Rfc4 – Replication factor C subunit 4, Mus musculus

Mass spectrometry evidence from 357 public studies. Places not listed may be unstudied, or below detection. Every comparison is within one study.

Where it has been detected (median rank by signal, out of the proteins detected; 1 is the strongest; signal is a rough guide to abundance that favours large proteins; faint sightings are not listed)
E0771 cells; #480 of 6000 (1 study)
1-cell embryo; #320 of 2500 (1 study)
calvaria; #450 of 4600 (1 study)
immortalized macrophages; #490 of 4900 (1 study)
forearm bone; #560 of 6400 (1 study)
femur; #570 of 6200 (1 study)
pelvis; #620 of 6100 (1 study)
CGR8 cells; #680 of 6000 (1 study)
spermatocytes; #780 of 7000 (1 study)
MH22a cells; #760 of 6300 (1 study)
morula; #390 of 1600 (3 studies, 210 to 1700)
spermatogonia; #760 of 5900 (2 studies, 680 to 840)
CLU177 cells; #650 of 4100 (1 study)
mIMCD-3 cells; #730 of 5100 (2 studies, 520 to 940)
gastruloids; #740 of 5000 (1 study)
hematopoietic progenitor cells; #860 of 6600 (1 study)
neocortex; #780 of 5100 (1 study)
MIN6 cells; #1000 of 8300 (1 study)
somites; #1000 of 7500 (1 study)
anterior presomitic mesoderm; #1000 of 7500 (1 study)
bone marrow pro/pre-B cells; #770 of 4200 (1 study)
head; #910 of 5800 (1 study)
pluripotent stem cells; #1000 of 7000 (1 study)
pancreatic epithelial cells; #880 of 5400 (1 study)
posterior presomitic mesoderm; #1100 of 7400 (1 study)
blood progenitor cells; #1200 of 8300 (1 study)
embryonic stem cells; #920 of 4900 (26 studies, middle half 800 to 1200)
preCFU-E bone marrow progenitors; #880 of 4400 (1 study)
NSC-34 cells; #1100 of 6300 (1 study)
retinal progenitor cells; #940 of 4700 (1 study)
MEF cells; #980 of 5100 (1 study)
Hoxb8 progenitor cells; #950 of 4800 (1 study)
neural stem cells; #880 of 4000 (3 studies, 610 to 1200)
lung adenocarcinoma cells; #1000 of 5500 (1 study)
T-cell blasts; #940 of 4100 (1 study)
CD8+ T cells; #1200 of 6500 (14 studies, middle half 950 to 1600)
preMegE bone marrow progenitors; #960 of 4200 (1 study)
cytotoxic T cells; #1200 of 6600 (5 studies, 960 to 1600)
mini-oocytes; #1200 of 6000 (1 study)
blood myeloid cells; #1200 of 6000 (1 study)
spinal cord neural stem cells; #1200 of 5400 (1 study)
blastocyst; #1000 of 4300 (4 studies, 770 to 2000)
AML cells; #1200 of 5600 (1 study)
leukemia stem cells; #1300 of 6100 (2 studies, 1000 to 1500)
GT1-7 cells; #990 of 3700 (1 study)
CD4+ T cells; #1400 of 7100 (7 studies, 920 to 1900)
N9 microglia; #1300 of 6300 (1 study)
activated T cells; #790 of 2300 (1 study)
thymus; #1500 of 7800 (3 studies, 1100 to 2100)
RAW264.7 cells; #1200 of 5100 (4 studies, 1200 to 1700)
Ba/F3 cells; #1200 of 4900 (3 studies, 900 to 2000)
γδT17 cells; #1300 of 6100 (1 study)
pre-B cells; #950 of 3000 (2 studies, 850 to 1000)
8-cell embryo; #1100 of 3900 (2 studies, 420 to 1800)
Hoxb8-derived neutrophils; #1100 of 3900 (1 study)
LSK hematopoietic stem and progenitor cells; #690 of 1500 (1 study)
Pfa1 cells; #1100 of 4100 (1 study)
4-cell embryo; #1100 of 3600 (2 studies, 280 to 1900)
J774A.1 cells; #1400 of 5900 (1 study)
LM3 cells; #1400 of 5800 (1 study)
pancreatic cancer organoids; #1400 of 5100 (1 study)
activated B cells; #1700 of 7800 (2 studies, 1300 to 2100)
Neuro-2a cells; #1600 of 6900 (3 studies, 1300 to 2200)
activated CD4+ T cells; #1300 of 4600 (2 studies, 980 to 1700)
oocytes; #1200 of 3700 (3 studies, 72 to 2100)
kidney medullary cells; #1300 of 4200 (1 study)
lymph node T cells; #1600 of 7000 (1 study)
MutuDC cells; #1600 of 6400 (1 study)
embryo; #1500 of 5400 (2 studies, 1100 to 1800)
Th17 cells; #1300 of 4600 (2 studies, 1200 to 1400)
embryonic fibroblasts; #1500 of 5900 (22 studies, middle half 1200 to 1900)
Pfa1 embryonic fibroblasts; #1100 of 2800 (1 study)
neuroblastoma tumor; #1800 of 8200 (2 studies, 1200 to 2500)
bone marrow; #1600 of 6200 (3 studies, 1400 to 2000)
KPK cells; #1200 of 3700 (1 study)
lung tumor; #1500 of 5000 (2 studies, 1000 to 1900)
full-grown oocytes; #1200 of 3200 (2 studies, 700 to 1600)
small cell lung cancer cells; #1600 of 5700 (1 study)
T cells; #1600 of 6100 (3 studies, 1200 to 2100)
C2C12 cells; #1600 of 6100 (2 studies)
activated splenocytes; #1500 of 5000 (1 study)
macrophages; #1600 of 5500 (2 studies)
bone marrow monocytes; #1400 of 4100 (1 study)
pancreatic cancer cells; #1800 of 7100 (1 study)
bone marrow inflammatory monocytes; #1700 of 6700 (1 study)
KP-1 cells; #1300 of 3600 (1 study)
embryonic cerebral cortex; #1700 of 6200 (2 studies, 1400 to 2000)
LLC cells; #1600 of 5500 (1 study)
hepatoma cells; #2000 of 8600 (1 study)
BV-2 cells; #1700 of 6200 (3 studies, 1100 to 2000)
IMG microglial cells; #1900 of 7700 (2 studies, 1500 to 2400)
Hoxb8-FL cells; #1100 of 2600 (1 study)
BMA3.1A7 cells; #1700 of 5500 (1 study)
midbrain; #1600 of 5100 (1 study)
fibroblasts; #1800 of 6400 (2 studies, 970 to 2700)
late 2-cell embryo; #1700 of 5200 (2 studies, 1500 to 1900)
embryo head; #2000 of 7400 (1 study)
B16-F10 cells; #2000 of 7400 (1 study)
tail tendon; #1200 of 2300 (1 study)
B cells; #1900 of 6000 (3 studies, 1100 to 2000)
Th2 cells; #2100 of 7200 (2 studies, 1900 to 2300)
RAW264.7 cells (Mus musculus with Streptococcus suis); #1300 of 2800 (1 study)
spleen B cells; #1900 of 5900 (2 studies, 1800 to 2000)
round spermatids; #1900 of 6100 (2 studies, 1800 to 2100)
intestinal organoids; #1700 of 4600 (3 studies, 1700 to 1900)
fetal liver HSPCs; #1500 of 3800 (1 study)
MII oocytes; #1800 of 5200 (2 studies, 1600 to 2000)
NIH-3T3 cells; #1800 of 4900 (7 studies, 670 to 3400)
late 1-cell embryo; #1800 of 5200 (2 studies, 1700 to 2000)
cancer-associated fibroblasts; #1900 of 5500 (1 study)
naive CD4+ T cells; #1700 of 4200 (2 studies, 1100 to 2300)
jejunum; #2200 of 6700 (2 studies, 1800 to 2600)
spleen; #2300 of 7000 (10 studies, middle half 1800 to 2700)
cardiac outflow tract; #2100 of 6200 (1 study)
muscle satellite cells; #1400 of 2700 (1 study)
bone marrow neutrophils; #1800 of 4000 (3 studies, 1300 to 1800)
lung tumor-derived cells; #1200 of 2000 (1 study)
metaphase II oocytes; #1100 of 1600 (1 study)
tenocytes; #2200 of 6200 (1 study)
inhibitory forebrain neurons; #1700 of 3800 (1 study)
B16 cells; #2100 of 5600 (1 study)
mammary tumor cells; #1500 of 2700 (1 study)
colon epithelium (Mus musculus with Citrobacter rodentium); #2300 of 6300 (1 study)
muscle stem cells; #2500 of 6900 (1 study)
NCU10K cells; #1800 of 3600 (1 study)
skin fibroblasts; #2300 of 5400 (1 study)
immortalized bone marrow-derived macrophages; #2100 of 4400 (5 studies, 1100 to 3300)
intestine; #2700 of 7600 (3 studies, 2200 to 3900)
bone marrow-derived macrophages; #2500 of 6200 (8 studies, middle half 1800 to 3300)
colon epithelial cells; #2600 of 6800 (3 studies, 1100 to 3100)
MPC3 cells; #1600 of 2500 (1 study)
primary myoblasts; #2300 of 5000 (2 studies, 2100 to 2400)
ovary; #2700 of 6900 (2 studies, 2300 to 3100)
Hepa 1-6 cells; #2600 of 6100 (2 studies, 1900 to 3200)
blood basophils; #2000 of 3700 (1 study)
peritoneal mast cells; #2300 of 4700 (1 study)
testis; #2700 of 6600 (6 studies, 1400 to 3800)
induced regulatory T cells; #2000 of 3800 (1 study)
mast cells; #2700 of 6600 (1 study)
intestinal crypts; #2100 of 3800 (2 studies, 1900 to 2200)
spleen T cells; #2000 of 3300 (1 study)
splenic red pulp macrophages; #2700 of 6400 (1 study)
colon; #3100 of 8200 (4 studies, 3000 to 4400)
oocytes and preimplantation embryos; #1800 of 2600 (1 study)
preosteoclasts; #2700 of 5600 (1 study)
glomerulus; #3100 of 7400 (2 studies, 2600 to 3600)
colon (Mus musculus with Citrobacter rodentium); #2500 of 4700 (1 study)
spinal cord macrophages; #3300 of 8400 (1 study)
cortical neurons (Mus musculus with West Nile virus); #2500 of 4800 (1 study)
AML12 cells; #2300 of 4100 (3 studies, 2300 to 2400)
small intestine epithelium; #2400 of 4200 (2 studies, 1900 to 3000)
Paneth cells; #2500 of 4600 (1 study)
Y1 cells; #2200 of 3400 (1 study)
cortical astrocytes; #3000 of 6500 (1 study)
cortex; #3100 of 6700 (1 study)
lung; #3500 of 8400 (5 studies, 2500 to 4800)
marginal zone B cells; #2700 of 4900 (1 study)
splenic marginal zone B cells; #2700 of 4900 (1 study)
Paneth cells (Mus musculus with Salmonella enterica); #2700 of 4600 (1 study)
peritoneal macrophages; #3300 of 6800 (1 study)
iKras PDAC cells; #2900 of 5100 (1 study)
intestinal epithelial cells; #3500 of 7300 (1 study)
cortical neurons; #3100 of 5500 (3 studies, 2800 to 4800)
lineage-negative bone marrow cells; #2600 of 4000 (1 study)
heart; #3300 of 6500 (3 studies, 3000 to 3900)
ileum; #3300 of 6100 (1 study)
spinal cord stem cell cultures; #3000 of 4900 (1 study)
lung neutrophils; #2700 of 4200 (1 study)
kidney glomerulus; #4000 of 8800 (1 study)
Hoxb8-derived macrophages; #2800 of 4300 (1 study)
ML-1 cells; #3600 of 7000 (1 study)
dorsal root ganglion; #4100 of 8800 (2 studies, 3200 to 5000)
microglia; #3600 of 6700 (6 studies, 1700 to 5100)
naive CD8+ T cells; #3000 of 4700 (2 studies, 2800 to 3200)
paw skin; #3700 of 6900 (2 studies, 3600 to 3800)
C2C12 myotubes; #3300 of 5400 (2 studies, 2400 to 4100)
gonadal white adipocytes; #3900 of 7600 (1 study)
striatum; #3700 of 7000 (2 studies, 1800 to 5700)
gastric epithelial cells; #3000 of 4400 (1 study)
astrocytes; #3800 of 6800 (2 studies, 3000 to 4500)
bEnd.3 cells; #3300 of 5300 (2 studies, 3100 to 3600)
lung fibroblasts; #3900 of 7100 (1 study)
retina; #4000 of 7300 (3 studies, 3700 to 5100)
glomeruli; #4600 of 9700 (1 study)
podocytes; #4100 of 7400 (1 study)
proximal colon; #3700 of 5900 (1 study)
distal colon; #3700 of 6000 (1 study)
kidney; #4700 of 9400 (2 studies, 3500 to 5800)
stomach; #4300 of 7700 (3 studies, 3400 to 4700)
liver; #4000 of 6500 (17 studies, middle half 3300 to 4500)
kidney tubules; #4100 of 6600 (1 study)
hepatocytes; #4600 of 7700 (2 studies, 4000 to 5100)
forebrain; #4600 of 7600 (1 study)
small intestine; #4500 of 6900 (1 study)
large intestine; #4800 of 7300 (1 study)
thoracic aorta; #5000 of 7900 (1 study)
visceral adipose tissue; #5300 of 8700 (1 study)
brown adipose tissue; #5100 of 7900 (1 study)
pancreas; #5100 of 7900 (1 study)
subcutaneous adipose tissue; #5400 of 8700 (1 study)
brain endothelial cells; #5000 of 7200 (1 study)
brain; #5300 of 7800 (5 studies, 1300 to 7100)

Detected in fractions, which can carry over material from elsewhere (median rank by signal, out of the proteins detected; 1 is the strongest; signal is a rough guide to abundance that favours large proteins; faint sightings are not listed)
pluripotent stem cells, chromatin; #600 of 5600 (1 study)
stem cells, chromatin; #530 of 4300 (1 study)
embryonic stem cells, nuclear extract; #490 of 3200 (2 studies, 390 to 590)
T-cell blasts, T-cell immunological synaptosomes; #580 of 3300 (1 study)
embryonic stem cells, mitotic chromosomes; #560 of 3100 (1 study)
embryonic stem cells, chromatin; #640 of 3900 (4 studies, 240 to 830)
embryonic stem cells, nucleus; #670 of 4200 (3 studies, 630 to 1100)
early differentiated embryonic stem cells, chromatin; #780 of 4200 (1 study)
C2C12 cells, nucleus; #1000 of 5800 (1 study)
epiblast stem cells, chromatin; #860 of 4000 (1 study)
GT1-7 cells, mitochondria; #940 of 3400 (1 study)
embryonic stem cells, cytosol; #940 of 3300 (1 study)
C2C12 cells, cytoplasm; #1400 of 6900 (1 study)
brain endothelial cells, extracellular vesicles; #1400 of 4900 (1 study)
bone marrow, cytoplasm; #1800 of 7300 (1 study)

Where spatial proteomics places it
nucleus; liver, RAW264.7 cells

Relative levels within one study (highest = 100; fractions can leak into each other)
morula 100, blastocyst 39, metaphase II oocytes 18
BV-2 cells 100, microglia 54, cultured microglia 10
bone marrow 100, spleen 68, stomach 30, small intestine 29, down to brain 15

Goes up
Cmtr1 conditional knockout vs control, in naive CD4 T cells from mouse lymph nodes, FACS sorted and activated for 20 h on plate-bound anti-CD3 and anti-CD28: 1.3x (n=4)
anti-CD40 + IL-4 (40 h) vs naive, in B cells purified from lymph nodes of adult C57BL/6 mice: 2.4x (n=3)
anti-IgM (40 h) vs naive, in B cells purified from lymph nodes of adult C57BL/6 mice: 2.6x (n=3)
anti-IgM + anti-CD40 (40 h) vs naive, in B cells purified from lymph nodes of adult C57BL/6 mice: 2.6x (n=3)
anti-IgM + anti-CD40 + IL-4 (40 h) vs naive, in B cells purified from lymph nodes of adult C57BL/6 mice: 2.7x (n=3)
anti-IgM + IL-4 (40 h) vs naive, in B cells purified from lymph nodes of adult C57BL/6 mice: 2.7x (n=3)
CD3/CD28 stimulation for 48 h vs not stimulated, Foxk1 knockout, in CD8+ T cells from wild-type mice: 2x (n=4)
DSS colitis day 10 vs healthy, in decellularized extracellular matrix of colon from mice: 1.8x (n=5)
DSS colitis day 80 vs healthy, in decellularized extracellular matrix of colon from mice: 3.7x (n=5)
day 3 vs day 0 of reprogramming, wild-type, in mouse embryonic fibroblasts and early iPSC colonies during reprogramming with Yamanaka factors: 1.6x (n=3)
day 3 vs day 0 of reprogramming, CYLD-deficient, in mouse embryonic fibroblasts and early iPSC colonies during reprogramming with Yamanaka factors: 1.6x (n=3)
wild-type Citrobacter rodentium infection vs uninfected, in intestinal epithelial cells isolated from the colon of mice: 1.5x (n=2)
CCl4 vs olive oil control, in liver of male C57BL/6 mice: 1.7x (n=3)
APP NL-G-F knock-in vs wild type, 12 months old, in CD11b-positive microglia isolated from cerebrum of mice: 2x (n=3)
4F mini-oocytes (day 21) vs in vivo fully grown oocytes, in oocyte-like cells (mini-oocytes) induced in culture from mouse embryonic stem cells vs fully grown oocytes collected from ovaries of mice: 2.1x (n=3)
8F mini-oocytes (day 21) vs in vivo fully grown oocytes, in oocyte-like cells (mini-oocytes) induced in culture from mouse embryonic stem cells vs fully grown oocytes collected from ovaries of mice: 1.7x (n=3)
morula vs 8-cell embryo, in mouse oocytes and pre-implantation embryos, zona pellucida removed: quantified only in Morula (n=2)
24 h activation with anti-CD3/CD28 vs resting, young mice, in naive CD4+ T cells purified from spleens of mice: 6.6x (n=3)
activated (CD11a-positive) vs control (CD11a-negative) CD4+ T cells, in wild-type mice, in flow-sorted splenic CD4+ T cells from Plasmodium chabaudi-infected mice at day 6 of infection: 2.5x (n=3)
activated (CD11a-positive) vs control (CD11a-negative) CD4+ T cells, in P2rx7 knockout mice, in flow-sorted splenic CD4+ T cells from Plasmodium chabaudi-infected mice at day 6 of infection: 6.2x (n=3)

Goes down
rapamycin vs no rapamycin, both with anti-IgM + anti-CD40 + IL-4, in primary B cells from mouse lymph nodes, activated in culture: 1.7x (n=3)
mTOR inhibitor (5 days) vs normal E4.5, in single pre-implantation mouse embryos: 1.8x (n=4)
Compound 27 Elovl1 inhibitor (5 days) vs vehicle, in cytoplasmic fraction of bone marrow cells from INR leukemic mice co-cultured with bone marrow endothelial cells: 1.8x (n=3)
leukemia with heterozygous mutant IL7R vs control pro/pre-B cells, in sorted CD45-intermediate B220-intermediate IgM-negative pro- and pre-B cell precursors from bone marrow of mice: 1.6x (n=3)
CD3/CD28 activation for 48 h vs non-stimulated, empty vector, in primary CD4+ T cells from mice transduced with an empty vector: 1.9x (n=4)
LPS (24 h) vs untreated, in MARCKS knockout cells, in immortalized mouse macrophages with CRISPR MARCKS knockout: 1.7x (n=3)
differentiated enterocyte-like state (Wnt inhibition with IWP-2) vs crypt-like state (Wnt stimulation with CHIR99021), in mini-gut organoids grown from mouse Lgr5+ intestinal stem cells in Matrigel: 2.5x (n=3)
differentiated (Wnt inhibition, IWP-2) vs crypt-like (Wnt stimulation, CHIR99021), in mini-gut organoids grown in Matrigel from mouse Lgr5+ intestinal stem cells: 2.4x (n=3)
4 weeks vs 1 week of age, in kidney of C57BL/6J mice: 2.2x (n=10)
postnatal day 1 vs embryonic day 15.5, wild type, in whole lenses of postnatal day 1 C57BL/6J mice vs whole lenses of embryonic day 15.5 C57BL/6J mice: 1.5x (n=3)
NPLC0393 vs no NPLC0393, both with CCl4, in liver of male C57BL/6 mice: 1.6x (n=3)
4 weeks vs 1 week of age, in liver of C57BL/6J mice: 1.7x (n=10)
Neisseria OMVs (50 µg/mL, 24 h) vs PBS, in mouse macrophages in culture: 1.6x (n=3)
LPS (100 ng/ml, 24 h) vs untrained, in macrophages differentiated in culture from mouse Hoxb8 progenitors with M-CSF: 1.5x (n=4)
poly(I:C) (10 µg/ml, 24 h) vs untrained, in macrophages differentiated in culture from mouse Hoxb8 progenitors with M-CSF: 1.7x (n=4)
E15.5 vs E14, in neocortex lysate of CD-1 mice: 2.4x (n=3)
P0 vs E17, in neocortex lysate of CD-1 mice: 2.8x (n=3)
E17 vs E15.5, in polysome fraction from neocortex of CD-1 mice: 2.5x (n=3)
valinomycin vs vehicle, in mouse NIH-3T3 fibroblasts: 5.3x (n=3)
postnatal day 5 vs day 2, in oocytes isolated from mouse ovaries: 1.6x (n=6)
postnatal day 15 vs day 10, in oocytes isolated from mouse ovaries: 2x (n=6)
4 weeks vs 1 week of age, in spleen of C57BL/6J mice: 2x (n=10)
8 weeks vs 4 weeks of age, in spleen of C57BL/6J mice: 1.6x (n=10)
pathogenic Th2 (TSLP + anti-GITR) vs classical Th2 polarisation, in HDAC1 knockout cells, in in vitro polarised CD4+ T cells from spleen and lymph nodes of mice: 1.3x (n=4)

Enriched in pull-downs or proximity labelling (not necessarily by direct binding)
10 µM sterculic acid vs vehicle, no LPS, in streptavidin pull-downs of biotin-tetrazine clicked proteins from mouse DC2.4 dendritic cells: 2.4x (n=3)
10 µM sterculic acid vs vehicle, both after 100 ng/mL LPS for 24 h, in streptavidin pull-downs of biotin-tetrazine clicked proteins from mouse DC2.4 dendritic cells: 2.9x (n=3)
ATG7(2) pull-down vs empty vector pull-down, in anti-FLAG pull-downs from Atg7 knockout mouse embryonic fibroblasts: 3.3x (n=3)
EdU pulse vs DMSO control, harvested immediately, in streptavidin pull-downs of EdU-labelled DNA-bound proteins from murine polyomavirus-infected C57 mouse embryonic fibroblasts: 12x (n=5)
EdU pulse-chase (2 h) vs DMSO control with 2 h chase, in streptavidin pull-downs of EdU-labelled DNA-bound proteins from murine polyomavirus-infected C57 mouse embryonic fibroblasts: 13x (n=5)
H3K9me3-targeted ProtA-Turbo vs IgG-targeted control, in Suv39h wild-type cells, in streptavidin pull-downs after antibody-targeted ProtA-Turbo biotinylation in mouse embryonic stem cells: 2.1x (n=2)
Smarca5-FLAG pull-down vs untagged wild-type control pull-down, in anti-FLAG pull-downs from nuclear lysates of mouse embryonic stem cells: 2.5x (n=3)
EU-labelled vs no-EU control, 0 h of NANOG degradation, in EU-RNA click-chemistry pull-downs from mouse embryonic stem cells: quantified only in EU 0 h (n=3)
EU-labelled vs no-EU control, 6 h of NANOG degradation, in EU-RNA click-chemistry pull-downs from mouse embryonic stem cells: 4x (n=3)
POLE3-TurboID pull-down vs control, in streptavidin pull-downs of biotinylated proteins from S-phase synchronized mouse NIH3T3 cells: 2.8x (n=2)
Biotin-pd7SK pull-down vs scrambled Biotin-scr control, in streptavidin pull-downs with biotinylated RNA oligonucleotides from lysate of mouse NSC-34 cells: 14x (n=3)
double-stranded ISD vs single-stranded ISD DNA, in nucleic acid affinity pull-downs from lysates of mouse RAW 264.7 macrophages: 10x (n=4)
RNA:ISD hybrid vs single-stranded ISD DNA, in nucleic acid affinity pull-downs from lysates of mouse RAW 264.7 macrophages: 8.8x (n=4)

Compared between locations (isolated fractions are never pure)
brain capillary fraction vs whole brain lysate, in Mus musculus: 1.5x higher (n=4)
villi vs crypts, both pair-fed, in Mus musculus: 2.3x lower (n=7)
kidney vs liver, ZT4, in Mus musculus nuclear extract: 1.6x lower (n=3)
lung vs liver, ZT7, in Mus musculus nuclear extract: 1.6x lower (n=3)
nucleus vs whole cell input, in mouse neural stem cells: 1.7x higher (n=4)
nucleus vs cytosol, in mouse neural stem cells: 1.6x higher (n=4)
pDC vs cDC1, in Mus musculus: 1.5x lower (n=4)
TIS vs parental cell lysate, in Mus musculus T-cell blasts: 2.7x higher (n=3)
exosomes vs parental cell lysate, in Mus musculus T-cell blasts: 3.7x lower (n=3)
exosomes vs parental cell lysate, in Mus musculus T-cell blasts: 1.5x lower (n=3)
thymus vs spleen, in Mus musculus: 2.3x higher (n=3)

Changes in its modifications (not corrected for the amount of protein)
S28 phosphorylation (Q99J62): JAK2 V617F vs wild-type JAK2, both untreated, in mouse Ba/F3 pro-B cells expressing JAK2: quantified only in V617F untreated (n=4)
S28 phosphorylation (Q99J62): EPO vs untreated, wild-type JAK2, in mouse Ba/F3 pro-B cells expressing JAK2: quantified only in WT EPO (n=4)
S29 phosphorylation (Q99J62): HBSS starvation (1 h) vs fed DMEM, in ULK1-re-expressing cells, in ULK1/ULK2 double knockout mouse embryonic fibroblasts: 1.5x higher (n=5)